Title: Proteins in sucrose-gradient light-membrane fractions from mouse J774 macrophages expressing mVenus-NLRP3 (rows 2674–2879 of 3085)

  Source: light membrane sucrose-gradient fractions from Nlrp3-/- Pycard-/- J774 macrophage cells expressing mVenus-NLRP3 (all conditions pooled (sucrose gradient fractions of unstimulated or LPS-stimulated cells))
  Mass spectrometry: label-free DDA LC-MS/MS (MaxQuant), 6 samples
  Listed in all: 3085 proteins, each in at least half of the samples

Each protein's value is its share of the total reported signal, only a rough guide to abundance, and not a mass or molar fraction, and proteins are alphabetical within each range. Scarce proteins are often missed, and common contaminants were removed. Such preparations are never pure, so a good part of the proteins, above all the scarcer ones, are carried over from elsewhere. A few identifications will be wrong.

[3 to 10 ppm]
symbol,name,usual location
Aars1,"Alanine--tRNA ligase, cytoplasmic",cytoplasm and nucleus
Adnp,Activity-dependent neuroprotector homeobox protein,nucleus and chromosome
Afg3l1,Mitochondrial inner membrane m-AAA protease component AFG3L1,mitochondrion
Agk,"Acylglycerol kinase, mitochondrial",mitochondrion
Alg13,UDP-N-acetylglucosamine transferase subunit ALG13,endoplasmic reticulum
Anapc4,Anaphase-promoting complex subunit 4,nucleus
Ankh,Mineralization regulator ANKH,cell membrane
Ankrd13a/Ankrd13d,Ankyrin repeat domain-containing protein 13A,cell membrane and late endosome
Ankzf1,tRNA endonuclease ANKZF1,cytoplasm
Anp32e,Acidic leucine-rich nuclear phosphoprotein 32 family member E,cytoplasm and nucleus
Ap1ar,AP1AR,
Apool,MICOS complex subunit Mic27,mitochondrion
Aprt,Adenine phosphoribosyltransferase,cytoplasm
Arfgap1,ADP-ribosylation factor GTPase-activating protein 1,cytoplasm and Golgi
Arhgap26,Rho GTPase-activating protein 26,cell junction and focal adhesion
As3mt,Arsenite methyltransferase,cytoplasm and cytosol
Asnsd1,,
Atf6,Cyclic AMP-dependent transcription factor ATF-6 alpha,endoplasmic reticulum and Golgi
Atp6v1g1,V-type proton ATPase subunit G 1,apical cell membrane
Atrn,Attractin,cell membrane
Babam2,BRISC and BRCA1-A complex member 2,cytoplasm and nucleus
Bsdc1,BSD domain-containing protein 1,
Bud31,Protein BUD31 homolog,nucleus
C3,Complement C3,secreted and cell surface
Capns1,Calpain small subunit 1,cytoplasm and cell membrane
Ccdc12,Coiled-coil domain-containing protein 12,
Cdc37,Hsp90 co-chaperone Cdc37,cytoplasm
Chaf1b,Chromatin assembly factor 1 subunit B,nucleus and cytoplasm
Chchd3,MICOS complex subunit Mic19,mitochondrion and cytoplasm
Chchd6,MICOS complex subunit Mic25,mitochondrion
Chek1,Serine/threonine-protein kinase Chk1,nucleus and chromosome
Cic,Protein capicua homolog,nucleus
Cip2a,Protein CIP2A,cytoplasm and chromosome
Cmip,C-Maf-inducing protein,nucleus and cytoplasm
Cmtr1,Cap-specific mRNA (nucleoside-2'-O-)-methyltransferase 1,nucleus
Cnot8,CCR4-NOT transcription complex subunit 8,cytoplasm and nucleus
Cnp,"2',3'-cyclic-nucleotide 3'-phosphodiesterase",membrane and melanosome
Cox5b,"Cytochrome c oxidase subunit 5B, mitochondrial",mitochondrion
Cpeb4,Cytoplasmic polyadenylation element-binding protein 4,cytoplasm and cell projection
Csnk1g1/Csnk1g3,Casein kinase I isoform gamma-1,cytoplasm
Cux1,Protein CASP,Golgi
Cwc27,Spliceosome-associated protein CWC27 homolog,nucleus
Cxxc1,CXXC-type zinc finger protein 1,nucleus
Dcaf7,DDB1- and CUL4-associated factor 7,cytoplasm and nucleus
Ddb2,DNA damage-binding protein 2,nucleus and chromosome
Ddx49,Probable ATP-dependent RNA helicase DDX49,nucleus and nucleolus
Dhx35,Probable ATP-dependent RNA helicase DHX35,
Dhx37,DEAH (Asp-Glu-Ala-His) box polypeptide 37,
Dnajc1,DnaJ homolog subfamily C member 1,endoplasmic reticulum and nucleus
Dst,Dystonin,cytoplasm and cytoskeleton
Epn1,Epsin-1,cytoplasm and cell membrane
Ercc4,DNA repair endonuclease XPF,nucleus and chromosome
Eri3,ERI1 exoribonuclease 3,
Esf1,ESF1 homolog,nucleus and nucleolus
Fam193a,Protein FAM193A,
Fam98c,"Family with sequence similarity 98, member C",
Fanci,Fanconi anemia group I protein homolog,nucleus and cytoplasm
Fastkd2,"FAST kinase domain-containing protein 2, mitochondrial",mitochondrion
Fh,"Fumarate hydratase, mitochondrial",mitochondrion and cytoplasm
Fignl1,Fidgetin-like protein 1,nucleus and cytoplasm
Fkbp5,Peptidyl-prolyl cis-trans isomerase FKBP5,cytoplasm and nucleus
Gaa,Lysosomal alpha-glucosidase,lysosome
Gga2,ADP-ribosylation factor-binding protein GGA2,Golgi and endosome membrane
Gm5478,Predicted pseudogene 5478,
Golm1,Golgi membrane protein 1,Golgi
Gorasp2,Golgi reassembly-stacking protein 2,Golgi and endoplasmic reticulum
Grk6/Grk4,G protein-coupled receptor kinase 6,membrane
Gtf3c1,General transcription factor 3C polypeptide 1,nucleus
Hadhb,"Trifunctional enzyme subunit beta, mitochondrial",mitochondrion and endoplasmic reticulum
Hars1,"Histidine--tRNA ligase, cytoplasmic",cytoplasm
Haus8,HAUS augmin-like complex subunit 8,cytoplasm and cytoskeleton
Hax1,HCLS1-associated protein X-1,mitochondrion and endoplasmic reticulum
Hck,Tyrosine-protein kinase HCK,cytoplasmic vesicle and secretory vesicle
Heatr3,HEAT repeat-containing protein 3,
Hectd4,HECT domain E3 ubiquitin protein ligase 4,
Helz,Probable helicase with zinc finger domain,nucleus
Herc2,E3 ubiquitin-protein ligase HERC2,cytoplasm and cytoskeleton
Hint3,Adenosine 5'-monophosphoramidase HINT3,cytoplasm and nucleus
Igtp,Immunity-related GTPase family M protein 3,endoplasmic reticulum and cytoplasmic vesicle membrane
Isg15,Ubiquitin-like protein ISG15,cytoplasm and secreted
Itch,E3 ubiquitin-protein ligase Itchy,cell membrane and cytoplasm
Itgb5,Integrin beta-5,cell membrane
Itpa,Inosine triphosphate pyrophosphatase,cytoplasm
Itpripl1,"Inositol 1,4,5-trisphosphate receptor-interacting protein-like 1",cell membrane
Jund,Transcription factor JunD,nucleus
Kidins220,Kinase D-interacting substrate of 220 kDa,
Lactb,"Serine beta-lactamase-like protein LACTB, mitochondrial",mitochondrion
Lipe,Hormone-sensitive lipase,cell membrane and membrane
Lmnb2,Lamin-B2,nucleus
Lsm3,U6 snRNA-associated Sm-like protein LSm3,nucleus
Luc7l3,Luc7-like protein 3,nucleus
Macroh2a1,Core histone macro-H2A.1,nucleus and chromosome
Mcat,"Malonyl-CoA-acyl carrier protein transacylase, mitochondrial",mitochondrion
Med11,Mediator of RNA polymerase II transcription subunit 11,nucleus
Mgat2,"Alpha-1,6-mannosyl-glycoprotein 2-beta-N-acetylglucosaminyltransferase",Golgi
Mnat1,CDK-activating kinase assembly factor MAT1,nucleus
Mroh1,Maestro heat-like repeat-containing protein family member 1,lysosome
Mrpl10,Large ribosomal subunit protein uL10m,mitochondrion
Mrpl16,Large ribosomal subunit protein uL16m,mitochondrion
Mrpl27,Large ribosomal subunit protein bL27m,mitochondrion
Mrpl46,Large ribosomal subunit protein mL46,mitochondrion
Mrpl47,Large ribosomal subunit protein uL29m,mitochondrion
Mrps11,Small ribosomal subunit protein uS11m,mitochondrion
Mrps6,Small ribosomal subunit protein bS6m,mitochondrion
Mrps9,Small ribosomal subunit protein uS9m,mitochondrion
Msi2,RNA-binding protein Musashi homolog 2,cytoplasm
Mthfd2,"Bifunctional methylenetetrahydrofolate dehydrogenase/cyclohydrolase, mitochondrial",mitochondrion
Myh10,Myosin-10,cell projection and lamellipodium
Napg,Gamma-soluble NSF attachment protein,membrane and Golgi
Ncdn,Neurochondrin,cytoplasm and cytosol
Ndufaf4,NADH dehydrogenase [ubiquinone] 1 alpha subcomplex assembly factor 4,mitochondrion and membrane
Ndufv1,"NADH dehydrogenase [ubiquinone] flavoprotein 1, mitochondrial",mitochondrion
Nsmce1,Non-structural maintenance of chromosomes element 1 homolog,nucleus and chromosome
Nsmce3,Non-structural maintenance of chromosomes element 3 homolog,cytoplasm and nucleus
Nup214,Nuclear pore complex protein Nup214,nucleus and nuclear pore complex
Nup58,Nucleoporin p58/p45,nucleus and nuclear pore complex
Opa1,"Dynamin-like GTPase OPA1, mitochondrial",mitochondrion
Osbpl9,Oxysterol-binding protein-related protein 9,late endosome membrane and Golgi
Ostf1,Osteoclast-stimulating factor 1,cytoplasm
Paics,Bifunctional phosphoribosylaminoimidazole carboxylase/phosphoribosylaminoimidazole succinocarboxamide synthetase,
Pan2,PAN2-PAN3 deadenylation complex catalytic subunit Pan2,cytoplasm and p-body
Pdcd4,Programmed cell death protein 4,nucleus and cytoplasm
Pdhx,"Pyruvate dehydrogenase protein X component, mitochondrial",mitochondrion
Pfdn5,Prefoldin subunit 5,nucleus
Pgam5,"Serine/threonine-protein phosphatase PGAM5, mitochondrial",mitochondrion
Phkg2,"Phosphorylase b kinase gamma catalytic chain, liver/testis isoform",
Piezo1,Piezo-type mechanosensitive ion channel component 1,endoplasmic reticulum and cell membrane
Pigb,"GPI alpha-1,2-mannosyltransferase 3",endoplasmic reticulum
Pilra,Paired immunoglobulin-like type 2 receptor alpha,membrane
Pip4k2c,Phosphatidylinositol 5-phosphate 4-kinase type-2 gamma,endoplasmic reticulum and cytoplasm
Polb,DNA polymerase beta,nucleus and cytoplasm
Ppp1cb,Serine/threonine-protein phosphatase PP1-beta catalytic subunit,cytoplasm and nucleus
Ppp1r12a,Protein phosphatase 1 regulatory subunit 12A,cytoplasm and cytoskeleton
Ppp4c,Serine/threonine-protein phosphatase 4 catalytic subunit,cytoplasm and nucleus
Ppp6r3,Serine/threonine-protein phosphatase 6 regulatory subunit 3,cytoplasm and nucleus
Prkag1,5'-AMP-activated protein kinase subunit gamma-1,
Psmb5,Proteasome subunit beta type-5,cytoplasm and nucleus
Psme3,Proteasome activator complex subunit 3,nucleus and cytoplasm
Q922M7,Ashwin,nucleus
Qsox2,Sulfhydryl oxidase 2,membrane
Rab22a,Ras-related protein Rab-22A,endosome membrane and cell membrane
Rad23b,UV excision repair protein RAD23 homolog B,nucleus and cytoplasm
Ralgapa1,"Ral GTPase activating protein, alpha subunit 1",
Rap1gds1,Rap1 GTPase-GDP dissociation stimulator 1,cytoplasm and cytosol
Rbm33,RNA-binding protein 33,nucleus and cytoplasm
Rbm45,RNA-binding protein 45,cytoplasm and nucleus
Rcbtb1,RCC1 and BTB domain-containing protein 1,nucleus
Rhot1,Mitochondrial Rho GTPase 1,mitochondrion
Rnf20,E3 ubiquitin-protein ligase BRE1A,nucleus
Rnf40,E3 ubiquitin-protein ligase BRE1B,nucleus
Rnpep,Aminopeptidase B,secreted
Rpp14,Ribonuclease P protein subunit p14,nucleus and nucleolus
Samd4b,Protein Smaug homolog 2,cytoplasm and nucleus
Sap30bp,SAP30-binding protein,nucleus
Scap,Sterol regulatory element-binding protein cleavage-activating protein,endoplasmic reticulum and Golgi
Sec24d,"SEC24 homolog D, COPII coat complex component",
Secisbp2l,Selenocysteine insertion sequence-binding protein 2-like,
Sfswap,"Splicing factor, suppressor of white-apricot homolog",nucleus
Sfxn3,Sideroflexin-3,mitochondrion
Shkbp1,SH3KBP1-binding protein 1,lysosome
Slc15a4,Solute carrier family 15 member 4,lysosome and endosome membrane
Slc25a12,"Electrogenic aspartate/glutamate antiporter SLC25A12, mitochondrial",mitochondrion
Slfn9,Schlafen family member 9,cytoplasm
Smarcb1,SWI/SNF-related matrix-associated actin-dependent regulator of chromatin subfamily B member 1,nucleus
Snrnp27,U4/U6.U5 small nuclear ribonucleoprotein 27 kDa protein,nucleus
Sp3,Transcription factor Sp3,nucleus and pml body
Spast,Spastin,membrane and endoplasmic reticulum
Srsf4,Serine/arginine-rich splicing factor 4,nucleus
Ssu72,RNA polymerase II subunit A C-terminal domain phosphatase SSU72,nucleus and cytoplasm
Stk24/Stk26,Serine/threonine-protein kinase 24,cytoplasm and nucleus
Strn3,Striatin-3,cytoplasm and membrane
Stx5,Syntaxin-5,endoplasmic reticulum and Golgi
Sun1,SUN domain-containing protein 1,nucleus and cytoplasmic vesicle
Tarbp2,RISC-loading complex subunit TARBP2,cytoplasm and perinuclear region
Tars3,"Threonine--tRNA ligase 2, cytoplasmic",cytoplasm and nucleus
Tbk1,Serine/threonine-protein kinase TBK1,cytoplasm
Tbrg4,FAST kinase domain-containing protein 4,mitochondrion
Tgfbr2,TGF-beta receptor type-2,cell membrane and membrane raft
Thoc1,THO complex subunit 1,nucleus and nucleoplasm
Tma16,Translation machinery-associated protein 16,nucleus
Tmem30a,Cell cycle control protein 50A,membrane and cell membrane
Tnfrsf1a,Tumor necrosis factor receptor superfamily member 1A,cell membrane and Golgi
Tnks1bp1,182 kDa tankyrase-1-binding protein,nucleus and cytoplasm
Tox4/Tox/Tox3,TOX high mobility group box family member 4,nucleus and chromosome
Tpx2,Targeting protein for Xklp2,nucleus and cytoplasm
Trabd,TraB domain-containing protein,
Traf3,TNF receptor-associated factor 3,cytoplasm and endosome
Traf6,TNF receptor-associated factor 6,cytoplasm and cell cortex
Trappc10,Trafficking protein particle complex subunit 10,Golgi
Trim30a,Tripartite motif-containing protein 30A,cytoplasm and nucleus
Trim59,Tripartite motif-containing protein 59,endoplasmic reticulum
Trip13,Pachytene checkpoint protein 2 homolog,
Tsnax,Translin-associated protein X,cytoplasm and perinuclear region
Tti1,TELO2-interacting protein 1 homolog,cytoplasm
Ttll12,Tubulin--tyrosine ligase-like protein 12,cytoplasm and midbody
Txndc9,Thioredoxin domain-containing protein 9,cytoplasm and nucleus
Ube4b,Ubiquitin conjugation factor E4 B,cytoplasm and nucleus
Use1,Vesicle transport protein USE1,endoplasmic reticulum
Usf2,Upstream stimulatory factor 2,nucleus
Usp4,Ubiquitin carboxyl-terminal hydrolase 4,cytoplasm and nucleus
Utp3,Something about silencing protein 10,nucleus and nucleolus
Vps25,Vacuolar protein-sorting-associated protein 25,cytoplasm and endosome membrane
Vti1a,Vesicle transport through interaction with t-SNAREs homolog 1A,Golgi
Wdr45b,WD repeat domain phosphoinositide-interacting protein 3,preautophagosomal structure and lysosome
Wdr77,Methylosome protein WDR77,nucleus and cytoplasm
Yme1l1,ATP-dependent zinc metalloprotease YME1L1,mitochondrion